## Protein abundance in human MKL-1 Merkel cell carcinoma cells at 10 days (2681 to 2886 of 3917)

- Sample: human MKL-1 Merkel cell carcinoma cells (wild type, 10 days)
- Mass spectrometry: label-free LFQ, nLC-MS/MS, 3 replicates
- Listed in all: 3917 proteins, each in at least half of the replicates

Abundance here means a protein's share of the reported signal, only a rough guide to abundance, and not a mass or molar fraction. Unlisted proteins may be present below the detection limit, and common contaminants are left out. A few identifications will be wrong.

2681. BPNT2, Golgi-resident adenosine 3',5'-bisphosphate 3'-phosphatase [Q9NX62]: 23 ppm
2682. CSK, Tyrosine-protein kinase CSK [P41240]: 23 ppm
2683. SMG9, Nonsense-mediated mRNA decay factor SMG9 [Q9H0W8]: 23 ppm
2684. QTRT1, Queuine tRNA-ribosyltransferase catalytic subunit 1 [Q9BXR0]: 23 ppm
2685. ARF6, ADP-ribosylation factor 6 [P62330]: 23 ppm
2686. RIOX2, Ribosomal oxygenase 2 [Q8IUF8]: 23 ppm
2687. PSMG4, Proteasome assembly chaperone 4 [Q5JS54]: 23 ppm
2688. NUP35, Nucleoporin NUP35 [Q8NFH5]: 23 ppm
2689. PPP2R5E, Serine/threonine-protein phosphatase 2A 56 kDa regulatory subunit epsilon isoform [Q16537]: 23 ppm
2690. MYO19, Unconventional myosin-XIX [Q96H55]: 23 ppm
2691. POLD3, DNA polymerase delta subunit 3 [Q15054]: 23 ppm
2692. LRP8, Low-density lipoprotein receptor-related protein 8 [Q14114]: 23 ppm
2693. LAMTOR2, Ragulator complex protein LAMTOR2 [Q9Y2Q5]: 23 ppm
2694. TMX2, Thioredoxin-related transmembrane protein 2 [Q9Y320]: 23 ppm
2695. MORF4L1, Mortality factor 4-like protein 1 [Q9UBU8]: 23 ppm
2696. NME3, Nucleoside diphosphate kinase 3 [Q13232]: 23 ppm
2697. MCAT, Malonyl-CoA-acyl carrier protein transacylase, mitochondrial [Q8IVS2]: 23 ppm
2698. ZNF512, Zinc finger protein 512 [Q96ME7]: 23 ppm
2699. ARMC8, Armadillo repeat-containing protein 8 [Q8IUR7]: 23 ppm
2700. DNMT3A, DNA (cytosine-5)-methyltransferase 3A [Q9Y6K1]: 23 ppm
2701. RBFOX1, RNA binding protein fox-1 homolog 1 [Q9NWB1]: 23 ppm
2702. ISY1, Pre-mRNA-splicing factor ISY1 homolog [Q9ULR0]: 23 ppm
2703. BRD4, Bromodomain-containing protein 4 [O60885]: 23 ppm
2704. SWAP70, Switch-associated protein 70 [Q9UH65]: 23 ppm
2705. VPS4A, Vacuolar protein sorting-associated protein 4A [Q9UN37]: 23 ppm
2706. GOSR1, Golgi SNAP receptor complex member 1 [O95249]: 23 ppm
2707. SDAD1, Protein SDA1 homolog [Q9NVU7]: 23 ppm
2708. FKBP8, Peptidyl-prolyl cis-trans isomerase FKBP8 [Q14318]: 23 ppm
2709. TMEM68, DGAT1/2-independent enzyme synthesizing storage lipids [Q96MH6]: 23 ppm
2710. CSRP2, Cysteine and glycine-rich protein 2 [Q16527]: 23 ppm
2711. RAP1GAP, Rap1 GTPase-activating protein 1 [P47736]: 23 ppm
2712. EMC4, ER membrane protein complex subunit 4 [Q5J8M3]: 23 ppm
2713. ABCB7, Iron-sulfur clusters transporter ABCB7, mitochondrial [O75027]: 23 ppm
2714. MRPL13, Large ribosomal subunit protein uL13m [Q9BYD1]: 23 ppm
2715. NRF1, Nuclear respiratory factor 1 [Q16656]: 23 ppm
2716. PIP4P1, Type 1 phosphatidylinositol 4,5-bisphosphate 4-phosphatase [Q86T03]: 23 ppm
2717. WDR48, WD repeat-containing protein 48 [Q8TAF3]: 22 ppm
2718. NOB1, RNA-binding protein NOB1 [Q9ULX3]: 22 ppm
2719. PDE6D, Retinal rod rhodopsin-sensitive cGMP 3',5'-cyclic phosphodiesterase subunit delta [O43924]: 22 ppm
2720. NFU1, NFU1 iron-sulfur cluster scaffold homolog, mitochondrial [Q9UMS0]: 22 ppm
2721. RMND5A, E3 ubiquitin-protein transferase RMND5A [Q9H871]: 22 ppm
2722. NEFH, Neurofilament heavy polypeptide [P12036]: 22 ppm
2723. DDX20, Probable ATP-dependent RNA helicase DDX20 [Q9UHI6]: 22 ppm
2724. BRD2, Bromodomain-containing protein 2 [P25440]: 22 ppm
2725. WDR26, WD repeat-containing protein 26 [Q9H7D7]: 22 ppm
2726. RFT1, Man(5)GlcNAc(2)-PP-dolichol translocation protein RFT1 [Q96AA3]: 22 ppm
2727. RMDN1, Regulator of microtubule dynamics protein 1 [Q96DB5]: 22 ppm, seen in 2 of 3
2728. STXBP3, Syntaxin-binding protein 3 [O00186]: 22 ppm
2729. ATP6V1F, V-type proton ATPase subunit F [Q16864]: 22 ppm
2730. SCYL2, SCY1-like protein 2 [Q6P3W7]: 22 ppm
2731. ALG6, Dolichyl pyrophosphate Man9GlcNAc2 alpha-1,3-glucosyltransferase [Q9Y672]: 22 ppm
2732. SAAL1, Protein SAAL1 [Q96ER3]: 22 ppm
2733. STK3, Serine/threonine-protein kinase 3 [Q13188]: 22 ppm
2734. DHRS7B, Dehydrogenase/reductase SDR family member 7B [Q6IAN0]: 22 ppm
2735. MCRIP1, Mapk-regulated corepressor-interacting protein 1 [C9JLW8]: 22 ppm
2736. DHX40, Probable ATP-dependent RNA helicase DHX40 [Q8IX18]: 22 ppm
2737. MRPL15, Large ribosomal subunit protein uL15m [Q9P015]: 22 ppm
2738. HSPA12A, Heat shock 70 kDa protein 12A [O43301]: 22 ppm
2739. NDUFB6, NADH dehydrogenase [ubiquinone] 1 beta subcomplex subunit 6 [O95139]: 22 ppm
2740. ZNF622, Cytoplasmic 60S subunit biogenesis factor ZNF622 [Q969S3]: 22 ppm
2741. COG4, Conserved oligomeric Golgi complex subunit 4 [Q9H9E3]: 22 ppm
2742. USP22, Ubiquitin carboxyl-terminal hydrolase 22 [Q9UPT9]: 22 ppm
2743. SOD2, Superoxide dismutase [Mn], mitochondrial [P04179]: 22 ppm
2744. PANK4, 4'-phosphopantetheine phosphatase [Q9NVE7]: 22 ppm
2745. COG7, Conserved oligomeric Golgi complex subunit 7 [P83436]: 22 ppm
2746. RPP40, Ribonuclease P protein subunit p40 [O75818]: 22 ppm
2747. EXOC7, Exocyst complex component 7 [Q9UPT5]: 22 ppm
2748. TRIP4, Activating signal cointegrator 1 [Q15650]: 22 ppm
2749. SELENOF, Selenoprotein F [O60613]: 22 ppm
2750. SCFD2, Sec1 family domain-containing protein 2 [Q8WU76]: 22 ppm
2751. CUX1, Protein CASP [Q13948]: 22 ppm
2752. BRK1, Protein BRICK1 [Q8WUW1]: 22 ppm
2753. PPP2R2A, Serine/threonine-protein phosphatase 2A 55 kDa regulatory subunit B alpha isoform [P63151]: 22 ppm
2754. RPL29, Large ribosomal subunit protein eL29 [P47914]: 22 ppm, seen in 2 of 3
2755. TOR1B, Torsin-1B [O14657]: 22 ppm
2756. RAB35, Ras-related protein Rab-35 [Q15286]: 22 ppm
2757. RALGAPA1, Ral GTPase-activating protein subunit alpha-1 [Q6GYQ0]: 22 ppm
2758. ZPR1, Zinc finger protein ZPR1 [O75312]: 22 ppm
2759. BLVRB, Flavin reductase (NADPH) [P30043]: 22 ppm
2760. MRPL3, Large ribosomal subunit protein uL3m [P09001]: 22 ppm
2761. SPRYD4, SPRY domain-containing protein 4 [Q8WW59]: 22 ppm
2762. PAK4, Serine/threonine-protein kinase PAK 4 [O96013]: 21 ppm
2763. MRPS5, Small ribosomal subunit protein uS5m [P82675]: 21 ppm
2764. NSUN5, 28S rRNA (cytosine-C(5))-methyltransferase [Q96P11]: 21 ppm
2765. ZWILCH, Protein zwilch homolog [Q9H900]: 21 ppm
2766. MIS12, Protein MIS12 homolog [Q9H081]: 21 ppm
2767. WAC, WW domain-containing adapter protein with coiled-coil [Q9BTA9]: 21 ppm
2768. GPAA1, GPI-anchor transamidase component GPAA1 [O43292]: 21 ppm
2769. MAP2K3, Dual specificity mitogen-activated protein kinase kinase 3 [P46734]: 21 ppm
2770. TDRKH, Tudor and KH domain-containing protein [Q9Y2W6]: 21 ppm
2771. SAFB2, Scaffold attachment factor B2 [Q14151]: 21 ppm
2772. OGFOD1, Prolyl 3-hydroxylase OGFOD1 [Q8N543]: 21 ppm
2773. PPP4R3B, Serine/threonine-protein phosphatase 4 regulatory subunit 3B [Q5MIZ7]: 21 ppm
2774. CREB1/ATF1, Cyclic AMP-responsive element-binding protein 1 [P16220]: 21 ppm, seen in 2 of 3
2775. PIP4K2B, Phosphatidylinositol 5-phosphate 4-kinase type-2 beta [P78356]: 21 ppm
2776. GABPA, GA-binding protein alpha chain [Q06546]: 21 ppm
2777. SNX3, Sorting nexin-3 [O60493]: 21 ppm, seen in 2 of 3
2778. TMEM245, Transmembrane protein 245 [Q9H330]: 21 ppm
2779. PCBP4, Poly(rC)-binding protein 4 [P57723]: 21 ppm
2780. SNX27, Sorting nexin-27 [Q96L92]: 21 ppm
2781. MCMBP, Mini-chromosome maintenance complex-binding protein [Q9BTE3]: 21 ppm
2782. RASA1, Ras GTPase-activating protein 1 [P20936]: 21 ppm
2783. BRI3BP, BRI3-binding protein [Q8WY22]: 21 ppm
2784. LSG1, Large subunit GTPase 1 homolog [Q9H089]: 21 ppm
2785. FN3K, Fructosamine-3-kinase [Q9H479]: 21 ppm
2786. SV2A, Synaptic vesicle glycoprotein 2A [Q7L0J3]: 21 ppm
2787. PMS1, PMS1 protein homolog 1 [P54277]: 21 ppm
2788. ATP2C1, Calcium-transporting ATPase type 2C member 1 [P98194]: 21 ppm
2789. DGKE, Diacylglycerol kinase epsilon [P52429]: 21 ppm
2790. APOE, Apolipoprotein E [P02649]: 21 ppm
2791. SNAPIN, SNARE-associated protein Snapin [O95295]: 21 ppm
2792. ORC5, Origin recognition complex subunit 5 [O43913]: 21 ppm
2793. USP13, Ubiquitin carboxyl-terminal hydrolase 13 [Q92995]: 21 ppm
2794. SYNJ2BP, Synaptojanin-2-binding protein [P57105]: 21 ppm, seen in 2 of 3
2795. VPS13D, Intermembrane lipid transfer protein VPS13D [Q5THJ4]: 21 ppm, seen in 2 of 3
2796. LYSMD2, LysM and putative peptidoglycan-binding domain-containing protein 2 [Q8IV50]: 21 ppm
2797. GCDH, Glutaryl-CoA dehydrogenase, mitochondrial [Q92947]: 21 ppm
2798. ATL1, Atlastin-1 [Q8WXF7]: 21 ppm
2799. HERC4, Probable E3 ubiquitin-protein ligase HERC4 [Q5GLZ8]: 21 ppm
2800. MAN2B1, Lysosomal alpha-mannosidase [O00754]: 21 ppm
2801. VPS52, Vacuolar protein sorting-associated protein 52 homolog [Q8N1B4]: 21 ppm
2802. UBE4B, Ubiquitin conjugation factor E4 B [O95155]: 21 ppm
2803. IFT27, Intraflagellar transport protein 27 homolog [Q9BW83]: 21 ppm
2804. POLR3C, DNA-directed RNA polymerase III subunit RPC3 [Q9BUI4]: 21 ppm
2805. SARS2, Serine--tRNA ligase, mitochondrial [Q9NP81]: 21 ppm
2806. PNPO, Pyridoxine-5'-phosphate oxidase [Q9NVS9]: 21 ppm
2807. PIK3CA, Phosphatidylinositol 4,5-bisphosphate 3-kinase catalytic subunit alpha isoform [P42336]: 21 ppm, seen in 2 of 3
2808. ERGIC3, Endoplasmic reticulum-Golgi intermediate compartment protein 3 [Q9Y282]: 21 ppm
2809. TELO2, Telomere length regulation protein TEL2 homolog [Q9Y4R8]: 21 ppm
2810. VAMP7, Vesicle-associated membrane protein 7 [P51809]: 21 ppm
2811. METTL16, RNA N(6)-adenosine-methyltransferase METTL16 [Q86W50]: 20 ppm
2812. NFYC, Nuclear transcription factor Y subunit gamma [Q13952]: 20 ppm
2813. MTFR1L, Mitochondrial fission regulator 1-like [Q9H019]: 20 ppm
2814. APOOL, MICOS complex subunit MIC27 [Q6UXV4]: 20 ppm
2815. CLN5, Bis(monoacylglycero)phosphate synthase CLN5 [O75503]: 20 ppm
2816. DNAJB6, DnaJ homolog subfamily B member 6 [O75190]: 20 ppm
2817. URI1, Unconventional prefoldin RPB5 interactor 1 [O94763]: 20 ppm
2818. GALNS, N-acetylgalactosamine-6-sulfatase [P34059]: 20 ppm
2819. TMEM106B, Transmembrane protein 106B [Q9NUM4]: 20 ppm
2820. UFSP2, Ufm1-specific protease 2 [Q9NUQ7]: 20 ppm
2821. TAF9/TAF9B, Transcription initiation factor TFIID subunit 9 [Q16594]: 20 ppm
2822. CYB5R2, NADH-cytochrome b5 reductase 2 [Q6BCY4]: 20 ppm
2823. SEPHS2, Selenide, water dikinase 2 [Q99611]: 20 ppm
2824. BCL2L13, Bcl-2-like protein 13 [Q9BXK5]: 20 ppm
2825. VPS33B, Vacuolar protein sorting-associated protein 33B [Q9H267]: 20 ppm
2826. BCL2, Apoptosis regulator Bcl-2 [P10415]: 20 ppm
2827. ORC4, Origin recognition complex subunit 4 [O43929]: 20 ppm
2828. CDC40, Pre-mRNA-processing factor 17 [O60508]: 20 ppm
2829. PUS1, Pseudouridylate synthase 1 homolog [Q9Y606]: 20 ppm
2830. CLEC18C/CLEC18A/CLEC18B, C-type lectin domain family 18 member C [Q8NCF0]: 20 ppm
2831. WBP2, WW domain-binding protein 2 [Q969T9]: 20 ppm, seen in 2 of 3
2832. GSTT2B/GSTT2, Glutathione S-transferase theta-2B [P0CG30]: 20 ppm
2833. BAZ1A, Bromodomain adjacent to zinc finger domain protein 1A [Q9NRL2]: 20 ppm
2834. XPO4, Exportin-4 [Q9C0E2]: 20 ppm
2835. CCDC22, Coiled-coil domain-containing protein 22 [O60826]: 20 ppm
2836. SYAP1, Synapse-associated protein 1 [Q96A49]: 20 ppm
2837. ATG9A, Autophagy-related protein 9A [Q7Z3C6]: 20 ppm
2838. CCZ1/CCZ1B, Vacuolar fusion protein CCZ1 homolog [P86791]: 20 ppm
2839. EXOC6, Exocyst complex component 6 [Q8TAG9]: 20 ppm
2840. GCC1, GRIP and coiled-coil domain-containing protein 1 [Q96CN9]: 20 ppm
2841. MGAT2, Alpha-1,6-mannosyl-glycoprotein 2-beta-N-acetylglucosaminyltransferase [Q10469]: 20 ppm
2842. NCS1, Neuronal calcium sensor 1 [P62166]: 20 ppm
2843. PCSK2, Neuroendocrine convertase 2 [P16519]: 20 ppm
2844. ATP6V1G2, V-type proton ATPase subunit G 2 [O95670]: 20 ppm
2845. FNBP4, Formin-binding protein 4 [Q8N3X1]: 20 ppm
2846. EED, Polycomb protein EED [O75530]: 20 ppm
2847. RASAL1, RasGAP-activating-like protein 1 [O95294]: 20 ppm
2848. CAMSAP3, Calmodulin-regulated spectrin-associated protein 3 [Q9P1Y5]: 20 ppm
2849. ZMYM3, Zinc finger MYM-type protein 3 [Q14202]: 20 ppm
2850. POLE2, DNA polymerase epsilon subunit 2 [P56282]: 20 ppm
2851. AGFG1, Arf-GAP domain and FG repeat-containing protein 1 [P52594]: 19 ppm
2852. GID8, Glucose-induced degradation protein 8 homolog [Q9NWU2]: 19 ppm
2853. BRCC3, Lys-63-specific deubiquitinase BRCC36 [P46736]: 19 ppm
2854. ERG28, Ergosterol biosynthetic protein 28 homolog [Q9UKR5]: 19 ppm, seen in 2 of 3
2855. EMC8, ER membrane protein complex subunit 8 [O43402]: 19 ppm
2856. EIF1B, Eukaryotic translation initiation factor 1b [O60739]: 19 ppm
2857. NCBP3, Nuclear cap-binding protein subunit 3 [Q53F19]: 19 ppm
2858. SLC4A7, Sodium bicarbonate cotransporter 3 [Q9Y6M7]: 19 ppm
2859. MADD, MAP kinase-activating death domain protein [Q8WXG6]: 19 ppm
2860. STX7, Syntaxin-7 [O15400]: 19 ppm
2861. RNF114, E3 ubiquitin-protein ligase RNF114 [Q9Y508]: 19 ppm
2862. SIRT2, NAD-dependent protein deacetylase sirtuin-2 [Q8IXJ6]: 19 ppm
2863. CCNL1, Cyclin-L1 [Q9UK58]: 19 ppm
2864. LONRF2, LON peptidase N-terminal domain and RING finger protein 2 [Q1L5Z9]: 19 ppm
2865. PPP4R2, Serine/threonine-protein phosphatase 4 regulatory subunit 2 [Q9NY27]: 19 ppm
2866. RAB5B, Ras-related protein Rab-5B [P61020]: 19 ppm, seen in 2 of 3
2867. MT-ND1, NADH-ubiquinone oxidoreductase chain 1 [P03886]: 19 ppm
2868. UCK2, Uridine-cytidine kinase 2 [Q9BZX2]: 19 ppm
2869. PWP2, Periodic tryptophan protein 2 homolog [Q15269]: 19 ppm
2870. MTX3, Metaxin-3 [Q5HYI7]: 19 ppm, seen in 2 of 3
2871. SMC6, Structural maintenance of chromosomes protein 6 [Q96SB8]: 19 ppm
2872. PLCB4, 1-phosphatidylinositol 4,5-bisphosphate phosphodiesterase beta-4 [Q15147]: 19 ppm
2873. BAZ1B, Tyrosine-protein kinase BAZ1B [Q9UIG0]: 19 ppm
2874. TNPO3, Transportin-3 [Q9Y5L0]: 19 ppm
2875. MARF1, Meiosis regulator and mRNA stability factor 1 [Q9Y4F3]: 19 ppm, seen in 2 of 3
2876. DHFR, Dihydrofolate reductase [P00374]: 19 ppm
2877. MECP2, Methyl-CpG-binding protein 2 [P51608]: 19 ppm
2878. SMAD2/SMAD3, Mothers against decapentaplegic homolog 2 [Q15796]: 19 ppm
2879. DCTN4, Dynactin subunit 4 [Q9UJW0]: 19 ppm
2880. PRCC, Proline-rich protein PRCC [Q92733]: 19 ppm
2881. NCK2, Cytoplasmic protein NCK2 [O43639]: 19 ppm
2882. TBC1D23, TBC1 domain family member 23 [Q9NUY8]: 19 ppm
2883. SEC11C, Signal peptidase complex catalytic subunit SEC11C [Q9BY50]: 19 ppm
2884. SRSF4, Serine/arginine-rich splicing factor 4 [Q08170]: 19 ppm
2885. CHMP5, Charged multivesicular body protein 5 [Q9NZZ3]: 19 ppm, seen in 2 of 3
2886. METTL13, eEF1A lysine and N-terminal methyltransferase [Q8N6R0]: 19 ppm